## A0A0D9RZY6, POM121 transmembrane nucleoporin C, Chlorocebus sabaeus

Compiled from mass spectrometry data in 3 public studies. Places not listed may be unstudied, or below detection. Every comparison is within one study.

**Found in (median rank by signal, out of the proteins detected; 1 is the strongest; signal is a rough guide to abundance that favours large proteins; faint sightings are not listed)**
Vero E6 cells (Chlorocebus sabaeus with Severe acute respiratory syndrome coronavirus 2); rank 2800 of 5200 (2 studies, 1500 to 4000)
Vero E6 cells; rank 2900 of 5100 (2 studies, 1800 to 4100)
COS-7 cells; rank 3800 of 7900 (1 study)